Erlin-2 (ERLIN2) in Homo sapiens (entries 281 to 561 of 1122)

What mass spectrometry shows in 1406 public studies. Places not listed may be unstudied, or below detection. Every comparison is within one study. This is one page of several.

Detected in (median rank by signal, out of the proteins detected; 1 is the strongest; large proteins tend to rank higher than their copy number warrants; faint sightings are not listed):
* colorectal adenoma: no. 1000 of 5200 (2 studies, 830 to 1200)
* SU.86.86 cells: no. 1200 of 7900 (1 study)
* HepG2 cells: no. 1100 of 5800 (21 studies, middle half 950 to 1400)
* brainstem: no. 880 of 4000 (1 study)
* Mast97 cells: no. 1300 of 8700 (1 study)
* skin organoid epidermis: no. 1200 of 7100 (1 study)
* monocytes (Homo sapiens with Zika virus): no. 750 of 2800 (1 study)
* A549 cells (Homo sapiens with Influenza A virus): no. 1200 of 7100 (4 studies, 880 to 1300)
* cultured cancer cells: no. 1300 of 8300 (1 study)
* trophoblast stem cells: no. 1000 of 5200 (2 studies, 840 to 1200)
* right atrium: no. 1000 of 5200 (2 studies, 860 to 1200)
* iPS cells: no. 820 of 3400 (5 studies, 750 to 950)
* high-grade glioma: no. 830 of 3500 (2 studies, 800 to 860)
* MRC-5 cells: no. 840 of 3500 (3 studies, 480 to 1100)
* red blood cells: no. 330 of 550 (1 study)
* ovarian clear cell carcinoma cells: no. 1100 of 6100 (1 study)
* kidney tubules: no. 1000 of 5000 (1 study)
* cancer cell lines: no. 1200 of 6900 (2 studies, 800 to 1600)
* trophectoderm stem cells: no. 780 of 3000 (1 study)
* SH-SY5Y cells: no. 1200 of 7300 (14 studies, middle half 960 to 1500)
* HEK293T cells: no. 1000 of 5400 (44 studies, middle half 830 to 1300)
* SNU-387 cells: no. 1100 of 6300 (2 studies, 1100 to 1200)
* A549 cells (Homo sapiens with Simian adenovirus Y25 with Severe acute respiratory syndrome coronavirus 2): no. 1100 of 6400 (1 study)
* cultured adipocytes: no. 1100 of 6000 (1 study)
* glomerulus: no. 780 of 2900 (2 studies, 470 to 1100)
* COR-L24 cells: no. 1300 of 8500 (1 study)
* foreskin fibroblasts: no. 790 of 3000 (3 studies, 570 to 1200)
* gingival fibroblasts (Homo sapiens with Human alphaherpesvirus 1): no. 1000 of 5200 (1 study)
* AsPC-1 cells: no. 910 of 4000 (3 studies, 520 to 1600)
* brain: no. 970 of 4500 (4 studies, 740 to 1400)
* EA.hy926 cells: no. 1300 of 7900 (2 studies, 820 to 1700)
* HBEC3-KT cells: no. 990 of 4600 (1 study)
* bone marrow mesenchymal stem cells: no. 920 of 4000 (3 studies, 770 to 950)
* femoral artery: no. 880 of 3600 (1 study)
* VCaP cells: no. 1200 of 6300 (2 studies, 770 to 1500)
* telencephalic organoids: no. 1100 of 5900 (1 study)
* LN-18 cells: no. 690 of 2300 (1 study)
* monocyte-derived macrophages: no. 1000 of 5000 (8 studies, middle half 970 to 1200)
* SKM-1 cells: no. 1100 of 6000 (1 study)
* SCC61 cells: no. 840 of 3300 (1 study)
* SK-N-BE(2) cells (Homo sapiens with Human alphaherpesvirus 3): no. 1100 of 5600 (1 study)
* AML cells: no. 1100 of 5800 (4 studies, 250 to 2200)
* mesenchymal stem cells: no. 1000 of 4800 (4 studies, 250 to 1800)
* acute myeloid leukemia cells: no. 960 of 4300 (1 study)
* A549 cells: no. 1200 of 6300 (28 studies, middle half 900 to 1500)
* endometrial stromal cells: no. 520 of 1300 (1 study)
* BLM cells: no. 1300 of 7700 (1 study)
* thyroid gland: no. 930 of 4000 (3 studies, 640 to 1100)
* germinal vesicle oocytes: no. 1100 of 6000 (1 study)
* MAST109 cells: no. 1400 of 8700 (1 study)
* fibroblasts: no. 1100 of 5700 (6 studies, 460 to 1700)
* hTERT-BJ-5ta fibroblasts: no. 710 of 2300 (1 study)
* low-density neutrophils: no. 840 of 3200 (1 study)
* blood neutrophils: no. 920 of 3800 (9 studies, middle half 770 to 980)
* brown adipocytes: no. 820 of 3100 (1 study)
* OMM2.3 cells: no. 850 of 3300 (1 study)
* Huh-7 Lunet cells: no. 770 of 2700 (1 study)
* lung airway cells: no. 580 of 1500 (1 study)
* luminal progenitor cells: no. 1100 of 5800 (1 study)
* GP2d cells: no. 1200 of 6200 (1 study)
* SK-MEL-147 cells: no. 1300 of 8000 (1 study)
* pancreatic ductal adenocarcinoma xenograft (Homo sapiens with Mus musculus): no. 790 of 2800 (1 study)
* neurons: no. 1100 of 5800 (1 study)
* cardiac microtissue: no. 860 of 3300 (1 study)
* OMM2.5 cells: no. 870 of 3400 (1 study)
* substantia nigra: no. 1000 of 4800 (3 studies, 940 to 1700)
* HT-1080 cells: no. 1100 of 5000 (5 studies, 730 to 2200)
* iPSC-derived microglia: no. 1000 of 4800 (4 studies, 860 to 1400)
* skeletal muscle: no. 700 of 2100 (16 studies, middle half 580 to 830)
* HUVEC: no. 1200 of 6300 (6 studies, 740 to 1500)
* HEK293 cells: no. 1100 of 5500 (48 studies, middle half 920 to 1500)
* iPSC-derived neural cells: no. 1400 of 8300 (1 study)
* MKN45 cells: no. 750 of 2400 (1 study)
* brain organoids (Homo sapiens with Oropouche virus): no. 1100 of 5200 (1 study)
* iPSC-derived cortical neurons: no. 1100 of 5500 (2 studies, 870 to 1400)
* Hs 578T cells: no. 1100 of 5600 (2 studies, 320 to 2000)
* SK-HEP-1 cells: no. 930 of 3600 (1 study)
* blastocyst: no. 1200 of 5800 (1 study)
* RPMI-8226 cells: no. 1200 of 6200 (2 studies, 630 to 1800)
* T24 cells: no. 1400 of 7700 (2 studies, 1200 to 1500)
* air-liquid interface bronchial epithelial cultures (Homo sapiens with Rhinovirus C): no. 680 of 1900 (1 study)
* glioblastoma: no. 910 of 3400 (8 studies, middle half 670 to 1200)
* cardiac fibroblasts: no. 880 of 3200 (2 studies, 830 to 920)
* SW1463 cells: no. 1400 of 8600 (1 study)
* ERα-CALUX cells: no. 1100 of 4700 (1 study)
* A549 cells (Homo sapiens with Human adenovirus C serotype 5): no. 1200 of 5600 (1 study)
* bone marrow leukemic blasts: no. 720 of 2200 (1 study)
* trophectoderm-like cells: no. 1400 of 8600 (1 study)
* HFF cells infected with parasites (Toxoplasma gondii with Homo sapiens): no. 990 of 4000 (1 study)
* KCNR cells: no. 1500 of 8700 (1 study)
* visceral adipose tissue: no. 760 of 2400 (2 studies, 530 to 990)
* OCI-AML3 cells: no. 1000 of 4300 (3 studies, 900 to 1600)
* SW1990 cells: no. 1300 of 7000 (1 study)
* low-grade serous ovarian cancer cells: no. 920 of 3400 (1 study)
* HEL cells: no. 1200 of 5500 (1 study)
* Huh7 cells (Homo sapiens with Zika virus): no. 670 of 1800 (1 study)
* monocytes: no. 850 of 2900 (4 studies, 610 to 1600)
* U1 cells (Homo sapiens with Human immunodeficiency virus 1): no. 1300 of 6400 (1 study)
* cerebellum: no. 970 of 3700 (5 studies, 680 to 1300)
* adipose-derived stem cells: no. 880 of 3100 (1 study)
* NCH82 cells: no. 810 of 2600 (1 study)
* lung tumor: no. 1100 of 4700 (5 studies, 870 to 1900)
* endometrium: no. 1000 of 4000 (1 study)
* osteosarcoma cells: no. 1300 of 7100 (1 study)
* iPSC-derived cardiomyocyte differentiation culture: no. 1100 of 4400 (1 study)
* pancreatic tumor stroma: no. 700 of 1900 (1 study)
* white matter: no. 810 of 2600 (5 studies, 660 to 1500)
* BT12 cells: no. 780 of 2400 (1 study)
* aortic valve: no. 990 of 3800 (1 study)
* Patu-T cells: no. 840 of 2800 (1 study)
* bone marrow stromal stem cells: no. 970 of 3700 (1 study)
* MCF10A cells: no. 1200 of 5600 (9 studies, middle half 980 to 1500)
* glioma stem cells: no. 1400 of 7000 (3 studies, 1300 to 1400)
* subcutaneous adipose tissue: no. 900 of 3100 (4 studies, 580 to 1100)
* blood outgrowth endothelial cells: no. 1500 of 8300 (1 study)
* ileum: no. 960 of 3500 (1 study)
* EOL-1 cells: no. 1200 of 5900 (1 study)
* meibomian gland carcinoma cells: no. 1000 of 3800 (1 study)
* 22Rv1 cells: no. 1200 of 5100 (9 studies, middle half 590 to 1900)
* HPAC cells: no. 1300 of 6100 (1 study)
* keratinocytes: no. 1000 of 4100 (6 studies, 670 to 1600)
* HCC1937 cells: no. 1000 of 4100 (1 study)
* cardiac endothelial cells: no. 1500 of 8400 (1 study)
* colon organoids: no. 950 of 3300 (3 studies, 840 to 1100)
* stratum corneum: no. 980 of 3500 (1 study)
* T2 cells: no. 1100 of 4700 (1 study)
* CHLA-266 cells: no. 860 of 2700 (1 study)
* DAOY cells: no. 1300 of 5900 (2 studies, 790 to 1700)
* neuroblastoma cells: no. 860 of 2700 (2 studies, 760 to 950)
* 293T cells: no. 1200 of 5400 (2 studies, 950 to 1500)
* inner limiting membrane: no. 430 of 670 (1 study)
* imBMEP-A cells: no. 980 of 3500 (1 study)
* aortic endothelial cells: no. 1300 of 6100 (2 studies, 780 to 1800)
* urothelial tumor cells: no. 1000 of 3700 (1 study)
* oral squamous cell carcinoma: no. 1100 of 4600 (1 study)
* right atrial appendage: no. 1000 of 3900 (1 study)
* NB1 cells: no. 1500 of 8300 (2 studies, 1500 to 1600)
* EBC-1 cells: no. 1200 of 5000 (2 studies, 1000 to 1400)
* podocytes: no. 860 of 2700 (2 studies, 460 to 1300)
* placenta: no. 660 of 1500 (2 studies, 360 to 950)
* pericytes (Homo sapiens with Human immunodeficiency virus 1 with Severe acute respiratory syndrome coronavirus 2): no. 1400 of 6500 (1 study)
* myoblasts (Homo sapiens with Zika virus): no. 960 of 3300 (1 study)
* HFFF2 cells (Homo sapiens with Human betaherpesvirus 5): no. 1400 of 6800 (1 study)
* liver endothelial cells: no. 1500 of 8400 (1 study)
* pericytes (Homo sapiens with Severe acute respiratory syndrome coronavirus 2): no. 1400 of 6500 (1 study)
* macrophages: no. 1000 of 3600 (2 studies)
* left atrium: no. 1200 of 5300 (1 study)
* SIG-M5 cells: no. 1300 of 5800 (1 study)
* K562 cells: no. 1300 of 6200 (20 studies, middle half 1100 to 1800)
* coronary artery endothelial cells: no. 1200 of 4800 (2 studies, 1000 to 1300)
* THP-1 cells (Homo sapiens with Mycobacterium marinum): no. 940 of 3100 (1 study)
* pancreatic stellate cells: no. 1100 of 4200 (1 study)
* OE33 cells: no. 1100 of 4600 (2 studies, 1000 to 1300)
* hippocampus: no. 1100 of 4100 (3 studies, 1000 to 1100)
* Expi293F cells: no. 990 of 3400 (1 study)
* RKO cells: no. 1300 of 5600 (8 studies, middle half 1100 to 1600)
* colorectal tumor: no. 1100 of 4000 (5 studies, 910 to 1800)
* fibroblasts (Homo sapiens with Murine respirovirus): no. 1500 of 7300 (1 study)
* H226 cells: no. 960 of 3100 (1 study)
* N/TERT keratinocytes: no. 1200 of 4700 (1 study)
* maternal-fetal contact region: no. 600 of 1200 (1 study)
* SK-MEL-28 cells: no. 1400 of 7000 (2 studies, 1100 to 1800)
* A1847 cells: no. 1100 of 4400 (1 study)
* SK-OV-3 cells: no. 1100 of 4400 (4 studies, 580 to 1500)
* HMC3 cells: no. 1600 of 8100 (2 studies, 1100 to 2000)
* colon cancer cells: no. 1400 of 6100 (1 study)
* KBM-7 cells: no. 1500 of 7500 (1 study)
* lung: no. 1000 of 3400 (9 studies, middle half 960 to 1700)
* ascending colon: no. 830 of 2300 (1 study)
* endometrial organoids: no. 570 of 1100 (1 study)
* neutrophils: no. 970 of 3100 (4 studies, 570 to 1200)
* PANC-1 cells: no. 1500 of 7200 (4 studies, 970 to 5000)
* heart left ventricle: no. 1300 of 5500 (3 studies, 1200 to 1400)
* epidermis: no. 620 of 1200 (2 studies, 400 to 840)
* MelJuSo cells: no. 1300 of 5000 (2 studies, 980 to 1500)
* kidney: no. 1000 of 3200 (7 studies, 510 to 1200)
* bone marrow plasma cells: no. 1400 of 5900 (1 study)
* tumor pericytes: no. 1300 of 5600 (1 study)
* LX-2 cells: no. 1500 of 7300 (2 studies, 980 to 2100)
* urothelial tumoroids: no. 1100 of 3800 (1 study)
* breast tumor: no. 1200 of 4100 (7 studies, 380 to 2200)
* cardiac organoids: no. 1300 of 5200 (2 studies, 1200 to 1400)
* MIA PaCa-2 cells: no. 1300 of 5200 (11 studies, middle half 1100 to 1800)
* LP-1 cells: no. 1600 of 8100 (1 study)
* lymph node: no. 810 of 2000 (1 study)
* HepAD38 cells: no. 1200 of 4400 (1 study)
* Ewing sarcoma cells: no. 1500 of 7300 (1 study)
* hippocampal graft (Homo sapiens with Mus musculus): no. 1600 of 7600 (1 study)
* mature monocyte-derived dendritic cells (Homo sapiens with human herpesvirus 1): no. 1100 of 3800 (1 study)
* SNU-423 cells: no. 1500 of 6600 (1 study)
* CFPAC-1 cells: no. 840 of 2200 (2 studies, 640 to 1000)
* prostate tumor orthograft (Homo sapiens with Mus musculus): no. 990 of 3000 (1 study)
* KURAMOCHI cells: no. 1300 of 5100 (1 study)
* CD34+ hematopoietic stem/progenitor cells: no. 1500 of 7000 (1 study)
* bronchial epithelial cells: no. 1100 of 3700 (3 studies, 740 to 2200)
* thyroid: no. 800 of 1900 (3 studies, 650 to 850)
* HFFF-TERT fibroblasts (Homo sapiens with Vaccinia virus): no. 1500 of 6900 (2 studies, 1200 to 1800)
* melanoma: no. 1600 of 7300 (3 studies, 1500 to 3000)
* RPE1 cells: no. 1200 of 4600 (3 studies, 990 to 1500)
* umbilical vein endothelial cells: no. 1300 of 5400 (5 studies, 740 to 2000)
* myocardium: no. 1400 of 6000 (1 study)
* NB4 cells: no. 1300 of 4900 (2 studies, 1100 to 1400)
* skin: no. 1000 of 3200 (10 studies, middle half 840 to 1300)
* VL-17A cells: no. 1400 of 6100 (1 study)
* hematopoietic stem cells: no. 1100 of 3500 (1 study)
* peripheral blood mononuclear cells: no. 1400 of 5900 (5 studies, 1200 to 1700)
* brain microvascular endothelial cells: no. 1300 of 5100 (4 studies, 730 to 1500)
* appendix: no. 830 of 2000 (1 study)
* HFFF-TERT fibroblasts: no. 1500 of 6900 (2 studies, 1200 to 1900)
* temporal cortex: no. 1300 of 4800 (2 studies, 1200 to 1300)
* bone marrow stromal cells: no. 980 of 2800 (2 studies, 920 to 1000)
* H9 embryonic stem cells: no. 1300 of 4600 (1 study)
* circulating osteoprogenitor cells: no. 990 of 2900 (1 study)
* epidermis of skin equivalent: no. 1100 of 3700 (1 study)
* muscle-tendon tissue: no. 1000 of 3000 (1 study)
* sputum: no. 880 of 2200 (2 studies, 500 to 1300)
* DLD-1 cells: no. 1200 of 3800 (9 studies, middle half 920 to 1400)
* A375R cells: no. 1400 of 5600 (1 study)
* SUIT-2.028 cells: no. 780 of 1700 (1 study)
* neural retina: no. 530 of 810 (1 study)
* HMy2.C1R cells: no. 1600 of 7700 (1 study)
* PLB-985 cells: no. 1400 of 5900 (1 study)
* HLE-B3 cells: no. 1300 of 4600 (1 study)
* proximal colon: no. 740 of 1600 (1 study)
* DKFZ-BT40 cells: no. 1400 of 5600 (1 study)
* MCF-7 cells: no. 1300 of 4600 (31 studies, middle half 880 to 1600)
* brain endothelial cells: no. 1700 of 8500 (1 study)
* kidney endothelial cells: no. 1800 of 8500 (1 study)
* carotid atherosclerotic plaque: no. 1000 of 3000 (2 studies, 940 to 1200)
* intestinal epithelial cell monolayers: no. 1400 of 5500 (1 study)
* HAP1 cells: no. 1600 of 7000 (12 studies, middle half 1500 to 1700)
* cerebellar cortex: no. 740 of 1500 (1 study)
* hCMEC/D3 cells: no. 1400 of 5500 (2 studies, 980 to 1900)
* HFFF-TERT fibroblasts (Homo sapiens with human cytomegalovirus): no. 1500 of 5800 (1 study)
* cortical neurons: no. 890 of 2200 (1 study)
* skeletal muscle fibers: no. 900 of 2200 (7 studies, 750 to 1200)
* soleus muscle: no. 1300 of 4700 (2 studies, 680 to 2000)
* A549 cells (Homo sapiens with Influenza B virus): no. 1400 of 5300 (1 study)
* lung endothelial cells: no. 1800 of 8500 (1 study)
* terminal ileum: no. 760 of 1500 (1 study)
* Huh1 cells: no. 1500 of 5900 (2 studies)
* SeAx cells: no. 1200 of 3500 (1 study)
* LNCaP-abl cells: no. 850 of 1900 (1 study)
* SiHa cells (Homo sapiens with Human papillomavirus type 16): no. 1200 of 3900 (1 study)
* UPMD2 cells: no. 1100 of 3200 (1 study)
* distal colon: no. 780 of 1600 (1 study)
* A673 cells: no. 1500 of 5900 (2 studies, 1300 to 1800)
* prostate: no. 990 of 2500 (3 studies, 500 to 1200)
* Caco-2 cells: no. 1400 of 5200 (3 studies, 680 to 2100)
* Purkinje cells: no. 1200 of 3400 (1 study)
* LS174T cells: no. 1400 of 4700 (2 studies, 1200 to 1500)
* CD4+ CAR-T cells: no. 1400 of 5100 (1 study)
* A-498 cells: no. 1500 of 5300 (2 studies, 1300 to 1600)
* MDA-MB-415 cells: no. 1300 of 4000 (1 study)
* lung adenocarcinoma cells: no. 1700 of 7100 (2 studies, 1100 to 2300)
* epidermal keratinocytes: no. 1200 of 3400 (2 studies, 800 to 1500)
* embryoid bodies: no. 1700 of 7200 (1 study)
* bladder cancer cell lines: no. 1400 of 4900 (1 study)
* myoblasts: no. 1000 of 2700 (2 studies, 960 to 1100)
* PC-3 cells: no. 1500 of 5800 (10 studies, middle half 1400 to 1900)
* mitral valve: no. 1100 of 3000 (1 study)
* cerebral cortex: no. 1500 of 5500 (5 studies, 1200 to 2500)
* 1321N1 cells: no. 2100 of 11000 (1 study)
* SW620 cells: no. 1600 of 6500 (5 studies, 1200 to 2100)
* JSQ-3 cells: no. 1200 of 3300 (1 study)
* BT-549 cells: no. 1600 of 5900 (4 studies, 920 to 2900)
* SUM159PT cells: no. 1500 of 5600 (5 studies, 710 to 1700)
* HaCaT cells: no. 1400 of 4900 (6 studies, 680 to 2000)
* alveoli: no. 760 of 1400 (1 study)
* frontal lobe: no. 1100 of 3000 (1 study)
* neuroepithelial stem cells: no. 1200 of 3200 (1 study)
* OV231 cells: no. 1700 of 7200 (1 study)
* LPS141 cells: no. 1700 of 6600 (1 study)
* RERF-LC-KJ cells: no. 1200 of 3300 (1 study)
* U2OS cells: no. 1400 of 4800 (20 studies, middle half 1000 to 1900)
* NCI-H838 cells: no. 1200 of 3100 (1 study)
* 143B cells: no. 1400 of 4500 (1 study)
* UT-7 cells: no. 1600 of 5900 (1 study)
* RPTEC/TERT1 cells: no. 1300 of 4000 (1 study)
* exocrine pancreas parenchyma: no. 1000 of 2500 (1 study)
* esophagus: no. 1200 of 3400 (5 studies, 260 to 1400)